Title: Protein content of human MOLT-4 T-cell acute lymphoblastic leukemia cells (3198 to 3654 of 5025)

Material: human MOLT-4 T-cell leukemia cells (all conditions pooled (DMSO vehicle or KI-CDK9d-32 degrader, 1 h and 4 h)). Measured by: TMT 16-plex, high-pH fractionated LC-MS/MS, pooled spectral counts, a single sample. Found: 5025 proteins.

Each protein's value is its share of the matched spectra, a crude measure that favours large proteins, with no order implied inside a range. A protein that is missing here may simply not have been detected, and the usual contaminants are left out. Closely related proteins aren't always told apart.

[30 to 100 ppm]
  AAMDC (Mth938 domain-containing protein)
  ABHD12 (Lysophosphatidylserine lipase ABHD12)
  ABT1 (Activator of basal transcription 1)
  ACAD8 (Isobutyryl-CoA dehydrogenase, mitochondrial)
  ACADSB (Short/branched chain specific acyl-CoA dehydrogenase, mitochondrial)
  ACAP1 (Arf-GAP with coiled-coil, ANK repeat and PH domain-containing protein 1)
  ACBD6 (Acyl-CoA-binding domain-containing protein 6)
  ACSF2 (Medium-chain acyl-CoA ligase ACSF2, mitochondrial)
  ACTN1 (Alpha-actinin-1)
  ACTR10 (Actin-related protein 10)
  ADD3 (Gamma-adducin)
  ADO (2-aminoethanethiol dioxygenase)
  AGO1 (Protein argonaute-1)
  AGPAT5 (1-acyl-sn-glycerol-3-phosphate acyltransferase epsilon)
  AKAP13 (A-kinase anchor protein 13)
  AKR1C3 (Aldo-keto reductase family 1 member C3)
  ALG5 (Dolichyl-phosphate beta-glucosyltransferase)
  AMBRA1 (Activating molecule in BECN1-regulated autophagy protein 1)
  ANAPC16 (Anaphase-promoting complex subunit 16)
  ANAPC5 (Anaphase-promoting complex subunit 5)
  ANKRD11 (Ankyrin repeat domain-containing protein 11)
  ANKS1A (Ankyrin repeat and SAM domain-containing protein 1A)
  ANLN (Anillin)
  AP3S1 (AP-3 complex subunit sigma-1)
  ARF4 (ADP-ribosylation factor 4)
  ARFIP2 (Arfaptin-2)
  ARHGAP26 (Rho GTPase-activating protein 26)
  ARHGAP35 (Rho GTPase-activating protein 35)
  ARL2BP (ADP-ribosylation factor-like protein 2-binding protein)
  ARL3 (ADP-ribosylation factor-like protein 3)
  ARMC1 (Armadillo repeat-containing protein 1)
  ARMCX3 (Armadillo repeat-containing X-linked protein 3)
  ARPP21 (cAMP-regulated phosphoprotein 21)
  ASF1A (Histone chaperone ASF1A)
  ATAD1 (Outer mitochondrial transmembrane helix translocase)
  ATAD5 (ATPase family AAA domain-containing protein 5)
  ATG16L1 (Autophagy-related protein 16-1)
  ATP2B1 (Plasma membrane calcium-transporting ATPase 1)
  ATP2C1 (Calcium-transporting ATPase type 2C member 1)
  ATP5MK (ATP synthase F(0) complex subunit k, mitochondrial)
  ATP6V0D1 (V-type proton ATPase subunit d 1)
  B2M (Beta-2-microglobulin)
  BAZ2A (Bromodomain adjacent to zinc finger domain protein 2A)
  BCKDHA (2-oxoisovalerate dehydrogenase subunit alpha, mitochondrial)
  BLOC1S1 (Biogenesis of lysosome-related organelles complex 1 subunit 1)
  BNIP1 (Vesicle transport protein SEC20)
  BOLA2 (BolA-like protein 2)
  BRD8 (Bromodomain-containing protein 8)
  BRIP1 (Fanconi anemia group J protein)
  BUD23 (18S rRNA (guanine-N(7))-methyltransferase)
  C19orf25 (UPF0449 protein C19orf25)
  C19orf53 (Leydig cell tumor 10 kDa protein homolog)
  C1D (Nuclear nucleic acid-binding protein C1D)
  CABIN1 (Calcineurin-binding protein cabin-1)
  CALCOCO2 (Calcium-binding and coiled-coil domain-containing protein 2)
  CAMKK2 (Calcium/calmodulin-dependent protein kinase kinase 2)
  CASC3 (Protein CASC3)
  CBR4 (3-oxoacyl-[acyl-carrier-protein] reductase)
  CBX4 (E3 SUMO-protein ligase CBX4)
  CCDC137 (Coiled-coil domain-containing protein 137)
  CCDC167 (Coiled-coil domain-containing protein 167)
  CCDC97 (Coiled-coil domain-containing protein 97)
  CCNB1 (G2/mitotic-specific cyclin-B1)
  CCNK (Cyclin-K)
  CCZ1 (Vacuolar fusion protein CCZ1 homolog)
  CD1E (T-cell surface glycoprotein CD1e, membrane-associated)
  CD2 (T-cell surface antigen CD2)
  CD3D (T-cell surface glycoprotein CD3 delta chain)
  CD3E (T-cell surface glycoprotein CD3 epsilon chain)
  CDCA3 (Cell division cycle-associated protein 3)
  CDCA5 (Sororin)
  CDK4 (Cyclin-dependent kinase 4)
  CDK7 (Cyclin-dependent kinase 7)
  CDKN2AIPNL (CDKN2AIP N-terminal-like protein)
  CENPH (Centromere protein H)
  CENPU (Centromere protein U)
  CEP43 (Centrosomal protein 43)
  CEP55 (Centrosomal protein of 55 kDa)
  CEP78 (Centrosomal protein of 78 kDa)
  CHCHD1 (Small ribosomal subunit protein mS37)
  CHRAC1 (Chromatin accessibility complex protein 1)
  CKS2 (Cyclin-dependent kinases regulatory subunit 2)
  CLGN (Calmegin)
  CLN6 (Ceroid-lipofuscinosis neuronal protein 6)
  CLPTM1 (Putative lipid scramblase CLPTM1)
  CMC2 (COX assembly mitochondrial protein 2 homolog)
  CNN2 (Calponin-2)
  CNOT6L (CCR4-NOT transcription complex subunit 6-like)
  CNOT7 (CCR4-NOT transcription complex subunit 7)
  COA3 (Cytochrome c oxidase assembly factor 3 homolog, mitochondrial)
  COIL (Coilin)
  COMMD1 (COMM domain-containing protein 1)
  COMMD8 (COMM domain-containing protein 8)
  COPS7A (COP9 signalosome complex subunit 7a)
  COX7A2 (Cytochrome c oxidase subunit 7A2, mitochondrial)
  CRIPT (Cysteine-rich PDZ-binding protein)
  CRYBG1 (Beta/gamma crystallin domain-containing protein 1)
  CTSA (Lysosomal protective protein)
  CUSTOS (Protein CUSTOS)
  CYP51A1 (Lanosterol 14-alpha demethylase)
  DAB2IP (Disabled homolog 2-interacting protein)
  DAP (Death-associated protein 1)
  DCP1A (mRNA-decapping enzyme 1A)
  DCTN5 (Dynactin subunit 5)
  DDX31 (ATP-dependent DNA helicase DDX31)
  DDX49 (Probable ATP-dependent RNA helicase DDX49)
  DDX56 (Probable ATP-dependent RNA helicase DDX56)
  DENND2D (DENN domain-containing protein 2D)
  DENND4C (DENN domain-containing protein 4C)
  DERA (Deoxyribose-phosphate aldolase)
  DHRS11 (Dehydrogenase/reductase SDR family member 11)
  DHX57 (Putative ATP-dependent RNA helicase DHX57)
  DIMT1 (Dimethyladenosine transferase)
  DMAP1 (DNA methyltransferase 1-associated protein 1)
  DNAJA3 (DnaJ homolog subfamily A member 3, mitochondrial)
  DNAJB14 (DnaJ homolog subfamily B member 14)
  DNAJC21 (DnaJ homolog subfamily C member 21)
  DPH6 (Diphthine--ammonia ligase)
  DPP9 (Dipeptidyl peptidase 9)
  DPYD (Dihydropyrimidine dehydrogenase [NADP(+)])
  DSCC1 (Sister chromatid cohesion protein DCC1)
  DUSP3 (Dual specificity protein phosphatase 3)
  DYNLL2 (Dynein light chain 2, cytoplasmic)
  E2F4 (Transcription factor E2F4)
  EED (Polycomb protein EED)
  EGLN1 (Egl nine homolog 1)
  EHD4 (EH domain-containing protein 4)
  EIF4E2 (Eukaryotic translation initiation factor 4E type 2)
  EIPR1 (EARP and GARP complex-interacting protein 1)
  ELOVL5 (Very long chain fatty acid elongase 5)
  ELP2 (Elongator complex protein 2)
  ELP4 (Elongator complex protein 4)
  EMC10 (ER membrane protein complex subunit 10)
  EMC2 (ER membrane protein complex subunit 2)
  EMC4 (ER membrane protein complex subunit 4)
  EMG1 (Ribosomal RNA small subunit methyltransferase NEP1)
  EML2 (Echinoderm microtubule-associated protein-like 2)
  EML3 (Echinoderm microtubule-associated protein-like 3)
  ERC1 (ELKS/Rab6-interacting/CAST family member 1)
  ERCC3 (General transcription and DNA repair factor IIH helicase/translocase subunit XPB)
  ERCC5 (DNA excision repair protein ERCC-5)
  ERLIN2 (Erlin-2)
  EXOC2 (Exocyst complex component 2)
  EXOC6B (Exocyst complex component 6B)
  EXOSC5 (Exosome complex component RRP46)
  EYA3 (Protein phosphatase EYA3)
  FADS1 (Acyl-CoA (8-3)-desaturase)
  FAM107B (Protein FAM107B)
  FAM162A (Protein FAM162A)
  FASTKD2 (FAST kinase domain-containing protein 2, mitochondrial)
  FBXO38 (F-box only protein 38)
  FBXO7 (F-box only protein 7)
  FCHSD2 (F-BAR and double SH3 domains protein 2)
  FIBP (Acidic fibroblast growth factor intracellular-binding protein)
  FIGNL1 (Fidgetin-like protein 1)
  FMR1 (Fragile X messenger ribonucleoprotein 1)
  FNBP4 (Formin-binding protein 4)
  FSAF1 (40S small subunit processome assembly factor 1)
  FTL (Ferritin light chain)
  FXR2 (RNA-binding protein FXR2)
  GABPB1 (GA-binding protein subunit beta-1)
  GCC1 (GRIP and coiled-coil domain-containing protein 1)
  GEMIN8 (Gem-associated protein 8)
  GGA1 (ADP-ribosylation factor-binding protein GGA1)
  GIMAP2 (GTPase IMAP family member 2)
  GIMAP7 (GTPase IMAP family member 7)
  GINS2 (DNA replication complex GINS protein PSF2)
  GNA15 (Guanine nucleotide-binding protein subunit alpha-15)
  GOLPH3 (Golgi phosphoprotein 3)
  GON7 (EKC/KEOPS complex subunit GON7)
  GPN1 (GPN-loop GTPase 1)
  GRK6 (G protein-coupled receptor kinase 6)
  GTF2A2 (Transcription initiation factor IIA subunit 2)
  GTF3A (Transcription factor IIIA)
  GTF3C3 (General transcription factor 3C polypeptide 3)
  GTPBP3 (5-taurinomethyluridine-[tRNA] synthase subunit GTPB3, mitochondrial)
  HACL1 (2-hydroxyacyl-CoA lyase 1)
  HAUS5 (HAUS augmin-like complex subunit 5)
  HDHD2 (Haloacid dehalogenase-like hydrolase domain-containing protein 2)
  HMGN4 (High mobility group nucleosome-binding domain-containing protein 4)
  HSDL1 (Inactive hydroxysteroid dehydrogenase-like protein 1)
  HSF1 (Heat shock factor protein 1)
  HSPA13 (Heat shock 70 kDa protein 13)
  IGFBP2 (Insulin-like growth factor-binding protein 2)
  INF2 (Inverted formin-2)
  INTS12 (Integrator complex subunit 12)
  INTS14 (Integrator complex subunit 14)
  IPO13 (Importin-13)
  IRAG2 (Inositol 1,4,5-triphosphate receptor associated 2)
  ISCA2 (Iron-sulfur cluster assembly 2 homolog, mitochondrial)
  ISCU (Iron-sulfur cluster assembly enzyme ISCU)
  ITK (Tyrosine-protein kinase ITK/TSK)
  ITPR1 (Inositol 1,4,5-trisphosphate-gated calcium channel ITPR1)
  ITSN2 (Intersectin-2)
  KANSL2 (KAT8 regulatory NSL complex subunit 2)
  KDM2A (Lysine-specific demethylase 2A)
  KGD4 (Alpha-ketoglutarate dehydrogenase component 4)
  KIF20B (Kinesin-like protein KIF20B)
  KIF3A (Kinesin-like protein KIF3A)
  KIFBP (KIF-binding protein)
  KLC2 (Kinesin light chain 2)
  KNTC1 (Kinetochore-associated protein 1)
  KPNA4 (Importin subunit alpha-3)
  LAMP1 (Lysosome-associated membrane glycoprotein 1)
  LAMTOR1 (Ragulator complex protein LAMTOR1)
  LAMTOR5 (Ragulator complex protein LAMTOR5)
  LENG1 (Leukocyte receptor cluster member 1)
  LMO7 (LIM domain only protein 7)
  LRRC57 (Leucine-rich repeat-containing protein 57)
  LRRFIP2 (Leucine-rich repeat flightless-interacting protein 2)
  LSM14B (Protein LSM14 homolog B)
  MAEA (E3 ubiquitin-protein transferase MAEA)
  MAGT1 (Dolichyl-diphosphooligosaccharide--protein glycosyltransferase subunit MAGT1)
  MAIP1 (m-AAA protease-interacting protein 1, mitochondrial)
  MAK16 (Protein MAK16 homolog)
  MAP3K7 (Mitogen-activated protein kinase kinase kinase 7)
  MAPKAPK2 (MAP kinase-activated protein kinase 2)
  MARCHF5 (E3 ubiquitin-protein ligase MARCHF5)
  MARK3 (MAP/microtubule affinity-regulating kinase 3)
  MCRS1 (Microspherule protein 1)
  MED15 (Mediator of RNA polymerase II transcription subunit 15)
  MED16 (Mediator of RNA polymerase II transcription subunit 16)
  MED23 (Mediator of RNA polymerase II transcription subunit 23)
  MED6 (Mediator of RNA polymerase II transcription subunit 6)
  MED8 (Mediator of RNA polymerase II transcription subunit 8)
  MEN1 (Menin)
  METTL26 (Methyltransferase-like 26)
  Mgu (Uroporphyrinogen-III synthase)
  MICOS13 (MICOS complex subunit MIC13)
  MICU1 (Calcium uptake protein 1, mitochondrial)
  MID1IP1 (Mid1-interacting protein 1)
  MIPEP (Mitochondrial intermediate peptidase)
  MLST8 (Target of rapamycin complex subunit LST8)
  MND1 (Meiotic nuclear division protein 1 homolog)
  MOGS (Mannosyl-oligosaccharide glucosidase)
  MORC2 (ATPase MORC2)
  MRPL10 (Large ribosomal subunit protein uL10m)
  MRPL27 (Large ribosomal subunit protein bL27m)
  MRPL28 (Large ribosomal subunit protein bL28m)
  MRPL46 (Large ribosomal subunit protein mL46)
  MRPL47 (Large ribosomal subunit protein uL29m)
  MRPL52 (Large ribosomal subunit protein mL52)
  MRPS16 (Small ribosomal subunit protein bS16m)
  MRPS17 (Small ribosomal subunit protein uS17m)
  MRPS30 (Large ribosomal subunit protein mL65)
  MRTFB (Myocardin-related transcription factor B)
  MSTO1 (Protein misato homolog 1)
  MT1F (Metallothionein-1F)
  MTCH2 (Mitochondrial carrier homolog 2)
  MTCL2 (Microtubule cross-linking factor 2)
  MTMR6 (Phosphatidylinositol-3,5-bisphosphate 3-phosphatase MTMR6)
  MZT1 (Mitotic-spindle organizing protein 1)
  NAA16 (N-alpha-acetyltransferase 16, NatA auxiliary subunit)
  NABP2 (SOSS complex subunit B1)
  NCDN (Neurochondrin)
  NDUFAF4 (NADH dehydrogenase [ubiquinone] 1 alpha subcomplex assembly factor 4)
  NDUFB3 (NADH dehydrogenase [ubiquinone] 1 beta subcomplex subunit 3)
  NDUFS8 (NADH dehydrogenase [ubiquinone] iron-sulfur protein 8, mitochondrial)
  NEMF (Ribosome quality control complex subunit NEMF)
  NENF (Neudesin)
  NEPRO (Nucleolus and neural progenitor protein)
  NF2 (Merlin)
  NFYA (Nuclear transcription factor Y subunit alpha)
  NISCH (Nischarin)
  NMRAL1 (NmrA-like family domain-containing protein 1)
  NOL10 (Nucleolar protein 10)
  NOL11 (Nucleolar protein 11)
  NOL7 (U3 small nucleolar RNA-associated protein NOL7)
  NR2C2AP (Nuclear receptor 2C2-associated protein)
  NT5DC1 (5'-nucleotidase domain-containing protein 1)
  NUDT16L1 (Tudor-interacting repair regulator protein)
  NUDT4 (Diphosphoinositol polyphosphate phosphohydrolase 2)
  OGFOD1 (Prolyl 3-hydroxylase OGFOD1)
  ORC3 (Origin recognition complex subunit 3)
  ORC5 (Origin recognition complex subunit 5)
  OSBPL3 (Oxysterol-binding protein-related protein 3)
  OSBPL9 (Oxysterol-binding protein-related protein 9)
  OXA1L (Mitochondrial inner membrane protein OXA1L)
  PAFAH1B2 (Platelet-activating factor acetylhydrolase IB subunit alpha2)
  PAK4 (Serine/threonine-protein kinase PAK 4)
  PANK2 (Pantothenate kinase 2, mitochondrial)
  PAPOLG (Poly(A) polymerase gamma)
  PARG (Poly(ADP-ribose) glycohydrolase)
  PARP12 (Protein mono-ADP-ribosyltransferase PARP12)
  PATZ1 (POZ-, AT hook-, and zinc finger-containing protein 1)
  PCBP3 (Poly(rC)-binding protein 3)
  PDCD10 (Programmed cell death protein 10)
  PDCD2 (Programmed cell death protein 2)
  PDE7A (High affinity 3',5'-cyclic-AMP phosphodiesterase 7A)
  PDF (Peptide deformylase, mitochondrial)
  PDHX (Pyruvate dehydrogenase protein X component, mitochondrial)
  PDP1 ([Pyruvate dehydrogenase [acetyl-transferring]]-phosphatase 1, mitochondrial)
  PDXK (Pyridoxal kinase)
  PELI2 (E3 ubiquitin-protein ligase pellino homolog 2)
  PGM3 (Phosphoacetylglucosamine mutase)
  PHAX (Phosphorylated adapter RNA export protein)
  PHC2 (Polyhomeotic-like protein 2)
  PHF10 (PHD finger protein 10)
  PHF20 (PHD finger protein 20)
  PI4K2A (Phosphatidylinositol 4-kinase type 2-alpha)
  PIK3C3 (Phosphatidylinositol 3-kinase catalytic subunit type 3)
  PIKFYVE (1-phosphatidylinositol 3-phosphate 5-kinase)
  PIN4 (Peptidyl-prolyl cis-trans isomerase NIMA-interacting 4)
  PLEKHA2 (Pleckstrin homology domain-containing family A member 2)
  PLEKHA7 (Pleckstrin homology domain-containing family A member 7)
  PLEKHO1 (Pleckstrin homology domain-containing family O member 1)
  POLG (DNA polymerase subunit gamma-1)
  POLR1B (DNA-directed RNA polymerase I subunit RPA2)
  POLR1D (DNA-directed RNA polymerases I and III subunit RPAC2)
  POLR1E (DNA-directed RNA polymerase I subunit RPA49)
  POLR2L (DNA-directed RNA polymerases I, II, and III subunit RPABC5)
  POP7 (Ribonuclease P protein subunit p20)
  PPOX (Protoporphyrinogen oxidase)
  PPP1R21 (Protein phosphatase 1 regulatory subunit 21)
  PPP1R9B (Neurabin-2)
  PRDX4 (Peroxiredoxin-4)
  PRKCH (Protein kinase C eta type)
  PRKRIP1 (PRKR-interacting protein 1)
  PRPF18 (Pre-mRNA-splicing factor 18)
  PSME4 (Proteasome activator complex subunit 4)
  PTRH2 (Peptidyl-tRNA hydrolase 2, mitochondrial)
  QTRT1 (Queuine tRNA-ribosyltransferase catalytic subunit 1)
  QTRT2 (Queuine tRNA-ribosyltransferase accessory subunit 2)
  RAB22A (Ras-related protein Rab-22A)
  RAD54L2 (Helicase ARIP4)
  RAD9A (Cell cycle checkpoint control protein RAD9A)
  RAI1 (Retinoic acid-induced protein 1)
  RAMAC (RNA guanine-N7 methyltransferase activating subunit)
  RAPGEF1 (Rap guanine nucleotide exchange factor 1)
  RBM7 (RNA-binding protein 7)
  RDH13 (Retinol dehydrogenase 13)
  RDH14 (Retinol dehydrogenase 14)
  RECQL5 (ATP-dependent DNA helicase Q5)
  REPIN1 (DNA-binding protein REPIN1)
  RETREG3 (Reticulophagy regulator 3)
  RMDN1 (Regulator of microtubule dynamics protein 1)
  RNF138 (E3 ubiquitin-protein ligase RNF138)
  RNF181 (E3 ubiquitin-protein ligase RNF181)
  RNF2 (E3 ubiquitin-protein ligase RING2)
  RP2 (Protein XRP2)
  RPE (Ribulose-phosphate 3-epimerase)
  RPF2 (Ribosome production factor 2 homolog)
  RRP36 (Ribosomal RNA processing protein 36 homolog)
  RSRC1 (Serine/Arginine-related protein 53)
  RTEL1 (Regulator of telomere elongation helicase 1)
  RXRB (Retinoic acid receptor RXR-beta)
  SAC3D1 (SAC3 domain-containing protein 1)
  SAP30BP (SAP30-binding protein)
  SAR1B (Small COPII coat GTPase SAR1B)
  SCAF1 (Splicing factor, arginine/serine-rich 19)
  SCRN3 (Secernin-3)
  SDR39U1 (Epimerase family protein SDR39U1)
  SEC11A (Signal peptidase complex catalytic subunit SEC11A)
  SEC24A (Protein transport protein Sec24A)
  SEC62 (Translocation protein SEC62)
  SELENOF (Selenoprotein F)
  SEM1 (26S proteasome complex subunit SEM1)
  SENP1 (Sentrin-specific protease 1)
  SENP3 (Sentrin-specific protease 3)
  SHOC2 (Leucine-rich repeat protein SHOC-2)
  SINHCAF (SIN3-HDAC complex-associated factor)
  SKA3 (Spindle and kinetochore-associated protein 3)
  SLC25A22 (Mitochondrial glutamate carrier 1)
  SLC39A7 (Zinc transporter SLC39A7)
  SLFN11 (Schlafen family member 11)
  SNAPIN (SNARE-associated protein Snapin)
  SNRNP27 (U4/U6.U5 small nuclear ribonucleoprotein 27 kDa protein)
  SOD2 (Superoxide dismutase [Mn], mitochondrial)
  SORL1 (Sortilin-related receptor)
  SORT1 (Sortilin)
  SPAST (Spastin)
  SPCS3 (Signal peptidase complex subunit 3)
  SPINDOC (Spindlin interactor and repressor of chromatin-binding protein)
  SPTLC2 (Serine palmitoyltransferase 2)
  SSBP3 (Single-stranded DNA-binding protein 3)
  SSR1 (Translocon-associated protein subunit alpha)
  STK38L (Serine/threonine-protein kinase 38-like)
  STK39 (STE20/SPS1-related proline-alanine-rich protein kinase)
  STMN3 (Stathmin-3)
  STRN3 (Striatin-3)
  STX7 (Syntaxin-7)
  STXBP1 (Syntaxin-binding protein 1)
  TACO1 (Translational activator of cytochrome c oxidase 1)
  TAF6L (TAF6-like RNA polymerase II p300/CBP-associated factor-associated factor 65 kDa subunit 6L)
  TARS2 (Threonine--tRNA ligase, mitochondrial)
  TASOR2 (Protein TASOR 2)
  TBL2 (Transducin beta-like protein 2)
  TBL3 (Transducin beta-like protein 3)
  TDP2 (Tyrosyl-DNA phosphodiesterase 2)
  TDRD3 (Tudor domain-containing protein 3)
  TFB2M (Dimethyladenosine transferase 2, mitochondrial)
  TGOLN2 (Trans-Golgi network integral membrane protein 2)
  THNSL1 (Threonine synthase-like 1)
  TIGAR (Fructose-2,6-bisphosphatase TIGAR)
  TIMM10B (Mitochondrial import inner membrane translocase subunit Tim10 B)
  TM9SF3 (Transmembrane 9 superfamily member 3)
  TMCO1 (Calcium load-activated calcium channel)
  TMED7 (Transmembrane emp24 domain-containing protein 7)
  TMEM209 (Transmembrane protein 209)
  TMEM33 (Transmembrane protein 33)
  TNPO2 (Transportin-2)
  TOP3B (DNA topoisomerase 3-beta-1)
  TOX (Thymocyte selection-associated high mobility group box protein TOX)
  TPRKB (EKC/KEOPS complex subunit TPRKB)
  TRIM22 (E3 ubiquitin-protein ligase TRIM22)
  TRIP11 (Thyroid receptor-interacting protein 11)
  TRMT5 (tRNA (guanine(37)-N(1))-methyltransferase)
  TRMT61A (tRNA (adenine(58)-N(1))-methyltransferase catalytic subunit TRMT61A)
  TRUB1 (Pseudouridylate synthase TRUB1)
  TSC2 (Tuberin)
  TSEN34 (tRNA-splicing endonuclease subunit Sen34)
  TSG101 (Tumor susceptibility gene 101 protein)
  TSSC4 (U5 small nuclear ribonucleoprotein TSSC4)
  UBA7 (Ubiquitin-like modifier-activating enzyme 7)
  UBASH3A (Ubiquitin-associated and SH3 domain-containing protein A)
  UBE2D1 (Ubiquitin-conjugating enzyme E2 D1)
  UBE2D3 (Ubiquitin-conjugating enzyme E2 D3)
  UBR1 (E3 ubiquitin-protein ligase UBR1)
  UBXN6 (UBX domain-containing protein 6)
  UFM1 (Ubiquitin-fold modifier 1)
  UNK (RING finger protein unkempt homolog)
  UQCC2 (Ubiquinol-cytochrome c reductase complex assembly factor 2)
  UQCRQ (Cytochrome b-c1 complex subunit 8)
  URB1 (Nucleolar pre-ribosomal-associated protein 1)
  USP1 (Ubiquitin carboxyl-terminal hydrolase 1)
  USP22 (Ubiquitin carboxyl-terminal hydrolase 22)
  USP3 (Ubiquitin carboxyl-terminal hydrolase 3)
  USP48 (Ubiquitin carboxyl-terminal hydrolase 48)
  UTP18 (U3 small nucleolar RNA-associated protein 18 homolog)
  UTP23 (rRNA-processing protein UTP23 homolog)
  VAC14 (Protein VAC14 homolog)
  VAMP7 (Vesicle-associated membrane protein 7)
  VPS16 (Vacuolar protein sorting-associated protein 16 homolog)
  VPS33A (Vacuolar protein sorting-associated protein 33A)
  VPS45 (Vacuolar protein sorting-associated protein 45)
  VPS51 (Vacuolar protein sorting-associated protein 51 homolog)
  VPS52 (Vacuolar protein sorting-associated protein 52 homolog)
  VRK3 (Serine/threonine-protein kinase VRK3)
  VWA8 (von Willebrand factor A domain-containing protein 8)
  WBP4 (WW domain-binding protein 4)
  WDR37 (WD repeat-containing protein 37)
  WEE1 (Wee1-like protein kinase)
  WRAP53 (Telomerase Cajal body protein 1)
  XYLB (Xylulose kinase)
  ZBED3 (Zinc finger BED domain-containing protein 3)
  ZCCHC4 (rRNA N(6)-adenosine-methyltransferase ZCCHC4)
  ZFP36L2 (mRNA decay activator protein ZFP36L2)
  ZFYVE19 (Abscission/NoCut checkpoint regulator)
  ZMIZ1 (Zinc finger MIZ domain-containing protein 1)
  ZNF280C (Zinc finger protein 280C)
  ZNF280D (Zinc finger protein 280D)
  ZNF574 (Zinc finger protein 574)
  ZNF627 (Zinc finger protein 627)
  ZNF787 (Zinc finger protein 787)
  ZNFX1 (NFX1-type zinc finger-containing protein 1)
  ZNRD2 (Protein ZNRD2)
  ZSCAN2 (Zinc finger and SCAN domain-containing protein 2)